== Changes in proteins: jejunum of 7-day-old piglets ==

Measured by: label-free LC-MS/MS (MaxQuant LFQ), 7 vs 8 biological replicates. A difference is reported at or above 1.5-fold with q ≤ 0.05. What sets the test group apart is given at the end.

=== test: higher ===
gene	protein name	fold change	replicates agreeing
LYZPE=3SV=1	Lysozyme C-1	8.4x	7/7
HP	Haptoglobin	8.1x	7/7
LOC100156325	Serpin domain-containing protein	7.9x	7/7
SERBP1	Plasminogen activator inhibitor 1 RNA-binding protein isoform 1	7.7x	7/7
PTMAPE=1SV=1	Prothymosin alpha	7.5x	7/7
ITIH4	Inter-alpha-trypsin inhibitor heavy chain 4	5.7x	7/7
OLFM4	Olfactomedin 4	5.4x	7/7
MX1	Interferon-induced GTP-binding protein Mx1	5.3x	7/7
ASNS	Asparagine synthetase [glutamine-hydrolyzing]	4.2x	7/7
MX2	Interferon-induced GTP-binding protein Mx2	3x	7/7
DMBT1	Scavenger receptor cysteine-rich domain-containing protein DMBT1	2.9x	7/7
PHGDH	D-3-phosphoglycerate dehydrogenase	2.8x	6/7
FGA	Fibrinogen alpha chain	2.6x	7/7
G3BP1	G3BP stress granule assembly factor 1	2.6x	7/7
SLC12A2	Solute carrier family 12 member 2	2.5x	7/7
LGALS3BP	Galectin-3-binding protein	2.4x	7/7
TCN1	Transcobalamin-1	2.4x	7/7
PZP	Pregnancy zone protein	2.3x	7/7
CALU	Calumenin	2.3x	7/7
HMGCS1	Hydroxymethylglutaryl-CoA synthase	2.2x	7/7
RPS10	Small ribosomal subunit protein eS10	2.2x	7/7
PNP	Purine nucleoside phosphorylase	2.1x	7/7
PIGR	Polymeric immunoglobulin receptor	2.1x	5/6
CAPRIN1	Cell cycle associated protein 1	2.1x	6/6
DDX5	Probable ATP-dependent RNA helicase DDX5	2.1x	7/7
AKAP12	A-kinase anchoring protein 12	2.1x	7/7
HSPH1	Heat shock protein 105 kDa	2x	7/7
TF	Serotransferrin	2x	7/7
AHSG	Alpha-2-HS-glycoprotein	2x	7/7
FABP3	Fatty acid-binding protein, heart	2x	7/7
STMN1	Stathmin	1.9x	7/7
PYCR1	Pyrroline-5-carboxylate reductase	1.9x	5/5
FCN2	Ficolin-2	1.9x	7/7
GMPR	GMP reductase	1.9x	6/6
CD44	CD44 antigen	1.9x	7/7
MAP4	Microtubule-associated protein	1.9x	7/7
LOC100517891PE=1SV=1	Pentraxin family member	1.9x	7/7
UBAP2L	Ubiquitin associated protein 2 like	1.9x	5/5
EEF1D	Elongation factor 1-delta	1.8x	7/7
SEC23B	Protein transport protein SEC23	1.8x	6/6
ISG15	Ubiquitin-like protein ISG15	1.8x	7/7
GC	Vitamin D-binding protein	1.8x	7/7
SUMO2/SUMO4	Small ubiquitin-related modifier 2	1.8x	7/7
RIGI	Antiviral innate immune response receptor RIG-I	1.8x	7/7
NUCB2	EF-hand domain-containing protein	1.8x	7/7
CALD1	Caldesmon 1	1.8x	7/7
BZW1	Basic leucine zipper and W2 domains 1	1.8x	5/5
SARS1	Serine--tRNA ligase, cytoplasmic	1.7x	7/7
P01846	Ig lambda chain C region	1.7x	7/7
PDLIM1	PDZ and LIM domain 1	1.7x	7/7
KPNB1	Importin subunit beta-1	1.7x	7/7
H6PD	GDH/6PGL endoplasmic bifunctional protein	1.7x	7/7
NAP1L4	Nucleosome assembly protein 1 like 4	1.7x	7/7
RANBP1	Ran-specific GTPase-activating protein	1.7x	7/7
IPO7	Importin-7	1.7x	7/7
GARS1	Glycine--tRNA ligase	1.7x	7/7
NPM1	Nucleophosmin	1.6x	7/7
A0A287ATT2	Ig-like domain-containing protein	1.6x	7/7
EPB41L2	Protein 4.1	1.6x	7/7
PCBP2	Poly(rC) binding protein 2	1.6x	7/7
TPT1	Translationally-controlled tumor protein	1.6x	7/7
FCGBP	VWFD domain-containing protein	1.6x	7/7
LOC106504545	Serpin domain-containing protein	1.6x	7/7
PSMC1	26S proteasome regulatory subunit 4	1.6x	7/7
MYO1C	Unconventional myosin-Ic	1.6x	7/7
EIF3L	Eukaryotic translation initiation factor 3 subunit L	1.6x	7/7
RPL31	Large ribosomal subunit protein eL31	1.6x	7/7
FKBP4	peptidylprolyl isomerase	1.6x	7/7
ALB	Albumin	1.6x	7/7
IPO9	Importin 9	1.6x	7/7
RPS12	Small ribosomal subunit protein eS12	1.6x	7/7
RPS13	Small ribosomal subunit protein uS15	1.6x	7/7
GIMAP4	GTPase IMAP family member 4	1.6x	7/7
EMILIN1	EMILIN-1	1.5x	2/2
AK1	Adenylate kinase isoenzyme 1	1.5x	6/6
RPS7	40S ribosomal protein S7	1.5x	7/7
EIF1B	Eukaryotic translation initiation factor 1b	1.5x	7/7
MYL9	Myosin regulatory light polypeptide 9	1.5x	6/7
RPSA	Small ribosomal subunit protein uS2	1.5x	7/7
CFL2	Cofilin-2	1.5x	7/7
FGB	Fibrinogen beta chain	1.5x	7/7
LRRC59	Leucine-rich repeat-containing protein 59	1.5x	7/7
PLG	Plasminogen	1.5x	7/7

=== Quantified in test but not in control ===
gene	protein name	replicates detected
TUBB1PE=1SV=1	Tubulin beta chain	6/7
UCHL1	Ubiquitin carboxyl-terminal hydrolase isozyme L1	6/7
PRRC1	Protein PRRC1	6/7
AGT	Angiotensinogen	6/7
HK3	Hexokinase-3	7/7

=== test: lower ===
symbol	protein	fold change	replicates agreeing
LOC100625897	Lactase/phlorizin hydrolase	52x	7/7
DAO	D-amino-acid oxidase	16x	6/6
FABP1	Fatty acid-binding protein, liver	15x	7/7
ACSL3	long-chain-fatty-acid--CoA ligase	14x	7/7
ALDOB	Fructose-bisphosphate aldolase	14x	7/7
SI	Sucrase-isomaltase	12x	6/6
FABP2	Fatty acid-binding protein, intestinal	11x	7/7
REEP6	Receptor expression-enhancing protein 6	8.8x	6/6
SLC27A4	long-chain-fatty-acid--CoA ligase	7.6x	7/7
S100G	Protein S100-G	7.4x	7/7
MTTP	Microsomal triglyceride transfer protein large subunit	7.1x	7/7
GPD1	Glycerol-3-phosphate dehydrogenase [NAD(+)]	6.6x	3/3
AOC1	Diamine oxidase [copper-containing]	6.1x	7/7
FBP1	Fructose-1,6-bisphosphatase 1	5.6x	7/7
CES3	Carboxylic ester hydrolase	5.5x	3/3
ASS1	Argininosuccinate synthase	5.4x	7/7
CES1	Carboxylic ester hydrolase	5.1x	7/7
ENPEP	Glutamyl aminopeptidase	5x	7/7
RBP2	Retinol-binding protein 2	4.9x	7/7
EHHADH	Peroxisomal bifunctional enzyme	4.8x	7/7
CLCA4	Calcium-activated chloride channel regulator 1	4.7x	7/7
TKFC	Triokinase/FMN cyclase	4.3x	7/7
ALDH5A1	Succinate-semialdehyde dehydrogenase	4.3x	7/7
AKR1E2	1,5-anhydro-D-fructose reductase	4.2x	7/7
EPHX1	Epoxide hydrolase 1	4.2x	7/7
OAT	Ornithine aminotransferase	3.8x	7/7
ABCD3	ATP-binding cassette sub-family D member 3	3.7x	7/7
GRHPR	Glyoxylate reductase/hydroxypyruvate reductase	3.7x	7/7
ACE	Angiotensin-converting enzyme	3.6x	2/2
AKR7A2	Aflatoxin B1 aldehyde reductase member 4	3.5x	7/7
NHERF1	Na(+)/H(+) exchange regulatory cofactor NHE-RF	3.4x	7/7
ENTPD5	nucleoside diphosphate phosphatase	3.4x	5/5
GSTK1	Glutathione S-transferase kappa	3.4x	7/7
CYB5A	Cytochrome b5	3.4x	7/7
PLIN3	Perilipin-3	3.3x	7/7
ACSL5	Long-chain-fatty-acid--CoA ligase	3.3x	7/7
LOC100157017	Glyoxylate reductase/hydroxypyruvate reductase	3.3x	7/7
PEPD	Xaa-Pro dipeptidase	3.2x	7/7
PGM1	Phosphoglucomutase-1	3.2x	7/7
OTC	Ornithine transcarbamylase, mitochondrial	3.1x	7/7
ACOX1	Acyl-coenzyme A oxidase	3.1x	7/7
PODN	Sterol carrier protein 2	3.1x	7/7
BDH2	Dehydrogenase/reductase SDR family member 6	3.1x	7/7
ACADL	Long-chain specific acyl-CoA dehydrogenase, mitochondrial	3x	7/7
APOA4	Apolipoprotein A-IV	3x	7/7
MAOB	Amine oxidase [flavin-containing] B	3x	6/6
RETSAT	All-trans-retinol 13,14-reductase	2.9x	7/7
VIL1	Villin-1	2.8x	7/7
LDHA	L-lactate dehydrogenase A chain	2.8x	7/7
FAHD2A	Fumarylacetoacetase-like C-terminal domain-containing protein	2.8x	7/7
KRT20	Keratin, type I cytoskeletal 20	2.7x	7/7
BPNT1	3'(2'),5'-bisphosphate nucleotidase 1	2.7x	7/7
PCK2	Phosphoenolpyruvate carboxykinase [GTP], mitochondrial	2.7x	7/7
ACOT11	Acyl-coenzyme A thioesterase 11	2.6x	6/6
CASP3	Caspase-3	2.6x	7/7
MAOA	Amine oxidase [flavin-containing] A	2.6x	4/4
ASL	Argininosuccinate lyase	2.5x	5/5
SLC5A1	Sodium/glucose cotransporter 1	2.5x	5/5
ANPEP	Aminopeptidase N	2.5x	7/7
MSH6	DNA mismatch repair protein	2.5x	5/5
GSDMB	Gasdermin B	2.5x	7/7
LOC780435PE=3SV=1	Glutathione S-transferase	2.4x	7/7
LAP3	Cytosol aminopeptidase	2.4x	7/7
MPP1	55 kDa erythrocyte membrane protein	2.4x	7/7
CRYL1	Lambda-crystallin homolog	2.4x	7/7
ASRGL1	Isoaspartyl peptidase/L-asparaginase	2.3x	7/7
FAAH	Fatty-acid amide hydrolase 1	2.3x	4/4
HSD17B11	Estradiol 17-beta-dehydrogenase 11	2.3x	7/7
GDPD1	Glycerophosphodiester phosphodiesterase domain containing 1	2.3x	3/3
XPNPEP1	Xaa-Pro aminopeptidase 1	2.3x	7/7
NAPRT1	Nicotinate phosphoribosyltransferase	2.3x	7/7
ALDH18A1	Delta-1-pyrroline-5-carboxylate synthase	2.2x	7/7
LOC110262116	Uncharacterized protein	2.2x	7/7
ABAT	4-aminobutyrate aminotransferase, mitochondrial	2.2x	7/7
HADHB	Trifunctional enzyme subunit beta, mitochondrial	2.1x	7/7
HADHA	Trifunctional enzyme subunit alpha, mitochondrial	2.1x	7/7
CAT	Catalase	2.1x	7/7
IDH1	Isocitrate dehydrogenase [NADP]	2.1x	7/7
DHDH	Trans-1,2-dihydrobenzene-1,2-diol dehydrogenase	2.1x	5/5
MYO1A	Unconventional myosin-Ia	2.1x	7/7
SOAT2	O-acyltransferase	2.1x	6/6
SMPDL3B	Acid sphingomyelinase-like phosphodiesterase	2.1x	4/4
SCIN	Scinderin	2x	7/7
PARP3	Poly [ADP-ribose] polymerase	2x	7/7
CNDP2	Cytosolic non-specific dipeptidase	2x	7/7
ALDH1B1	Aldehyde dehydrogenase 1A1	2x	6/6
MYO1D	Unconventional myosin-Id	2x	7/7
EPS8L3	EPS8 signaling adaptor L3	2x	7/7
PAPSS2	3'-phosphoadenosine 5'-phosphosulfate synthase 2	2x	7/7
HADH	Hydroxyacyl-coenzyme A dehydrogenase, mitochondrial	1.9x	7/7
NNT	NAD(P) transhydrogenase, mitochondrial	1.9x	7/7
CMPK1	UMP-CMP kinase	1.9x	7/7
ACADVL	Very long-chain specific acyl-CoA dehydrogenase, mitochondrial	1.9x	7/7
SORD	Sorbitol dehydrogenase	1.9x	7/7
GOT1	Aspartate aminotransferase, cytoplasmic	1.9x	7/7
CKMT1	Creatine kinase U-type, mitochondrial	1.9x	7/7
COX5B	Cytochrome c oxidase subunit 5B, mitochondrial	1.9x	7/7
ABHD6	Monoacylglycerol lipase ABHD6	1.8x	7/7
DHRS11	Dehydrogenase/reductase SDR family member 11	1.8x	7/7
BLVRA	Biliverdin reductase A	1.8x	4/4
HKDC1	hexokinase	1.8x	7/7
UGT1A6	UDP-glucuronosyltransferase	1.8x	7/7
LGALS2	Galectin	1.8x	7/7
LOC110261008	17beta-estradiol 17-dehydrogenase	1.8x	5/6
TRIM31	Tripartite motif containing 31	1.8x	7/7
HSD17B4	Peroxisomal multifunctional enzyme type 2	1.8x	7/7
SRI	Sorcin	1.8x	7/7
GALK1	Galactokinase	1.8x	7/7
APOA1	Apolipoprotein A-I	1.8x	7/7
AK3	Adenylate kinase 3	1.8x	7/7
GSTA1	Glutathione S-transferase	1.8x	4/4
ALDH6A1	Methylmalonate-semialdehyde/malonate-semialdehyde dehydrogenase [acylating], mitochondrial	1.7x	7/7
ACO2	Aconitate hydratase, mitochondrial	1.7x	7/7
SDHA	Succinate dehydrogenase [ubiquinone] flavoprotein subunit, mitochondrial	1.7x	7/7
DNPEP	Aspartyl aminopeptidase	1.7x	7/7
ANXA13	Annexin	1.7x	7/7
GLOD5	Glyoxalase domain-containing protein 5	1.7x	5/5
ATP1B1	Sodium/potassium-transporting ATPase subunit beta-1	1.7x	5/5
LYPLA1	Acyl-protein thioesterase 1	1.7x	5/5
ERAP1	Aminopeptidase	1.7x	7/7
KRT8	Keratin, type II cytoskeletal 8	1.7x	7/7
GMPR2	GMP reductase	1.7x	7/7
GPD2	Glycerol-3-phosphate dehydrogenase, mitochondrial	1.7x	7/7
GSDMD	Gasdermin D	1.7x	7/7
ABHD14B	Putative protein-lysine deacylase ABHD14B	1.7x	6/6
PTGR1	Prostaglandin reductase 1	1.7x	7/7
SDHB	Succinate dehydrogenase [ubiquinone] iron-sulfur subunit, mitochondrial	1.6x	7/7
MT-CO2	Cytochrome c oxidase subunit 2	1.6x	7/7
OSBP	Oxysterol-binding protein	1.6x	7/7
SAR1B	Small COPII coat GTPase SAR1B	1.6x	7/7
SUCLA2	Succinate--CoA ligase [ADP-forming] subunit beta, mitochondrial	1.6x	7/7
EPS8L2	Epidermal growth factor receptor kinase substrate 8-like protein 2	1.6x	4/4
ALDH3A2	Aldehyde dehydrogenase family 3 member A2	1.6x	7/7
LDHD	D-lactate dehydrogenase (cytochrome)	1.6x	3/3
DHRS1	Dehydrogenase/reductase 1	1.6x	6/7
PLCB3	1-phosphatidylinositol 4,5-bisphosphate phosphodiesterase	1.6x	6/6
SUCLG1	Succinate--CoA ligase [ADP/GDP-forming] subunit alpha, mitochondrial	1.6x	7/7
TTC38	Tetratricopeptide repeat protein 38	1.6x	3/3
CS	Citrate synthase, mitochondrial	1.6x	7/7
COMT	Catechol O-methyltransferase	1.6x	7/7
AGPAT2	1-acyl-sn-glycerol-3-phosphate acyltransferase	1.6x	5/5
GLUD1	Glutamate dehydrogenase	1.6x	7/7
SUCLG2	Succinate--CoA ligase [GDP-forming] subunit beta, mitochondrial	1.6x	7/7
GALM	Galactose mutarotase	1.5x	7/7
GPA33	Cell surface A33 antigen	1.5x	7/7
CPT2	Carnitine O-palmitoyltransferase 2, mitochondrial	1.5x	7/7
BCAP31	B-cell receptor-associated protein	1.5x	7/7
AKR1A1	Aldo-keto reductase family 1 member A1	1.5x	7/7
ALDH9A1	4-trimethylaminobutyraldehyde dehydrogenase	1.5x	7/7
HSDL2	Hydroxysteroid dehydrogenase-like protein 2	1.5x	7/7
ERP44	Endoplasmic reticulum resident protein 44	1.5x	7/7
PHPT1	14 kDa phosphohistidine phosphatase	1.5x	7/7
ACADS	Short-chain specific acyl-CoA dehydrogenase, mitochondrial	1.5x	7/7
ANXA4	Annexin A4	1.5x	7/7

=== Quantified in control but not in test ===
gene	name	replicates detected
PCK1	Phosphoenolpyruvate carboxykinase, cytosolic [GTP]	8/8
MME	Neprilysin	8/8
KHK	Ketohexokinase	8/8
DHRS4	Dehydrogenase/reductase SDR family member 4	7/8
HSD17B2	Estradiol 17-beta-dehydrogenase 2	8/8
MOGAT2	Acyltransferase	7/8

The comparison: PEDV infection vs uninfected control. Young piglets were orally infected with porcine epidemic diarrhea virus or given a mock inoculum, and whole jejunum was compared by label-free mass spectrometry a few days later. PEDV is a coronavirus that infects the absorptive enterocytes of the small-intestinal villi, causing villus atrophy and diarrhea. It also triggers, and partly antagonizes, the host type I interferon response.

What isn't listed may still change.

Absorptive enterocyte enzymes and transporters fall steeply with infection. These include lactase, sucrase-isomaltase, FABP1, FABP2, MTTP and the brush-border peptidases, which reflects the loss of villus cells more than regulation within surviving cells. Rising proteins include the interferon-induced GTPases MX1 and MX2, the crypt stem-cell marker OLFM4, and acute-phase or plasma proteins such as haptoglobin, ITIH4, fibrinogen, angiotensinogen and plasminogen. These point to an antiviral response, crypt regeneration and plasma leakage or inflammation in the damaged tissue.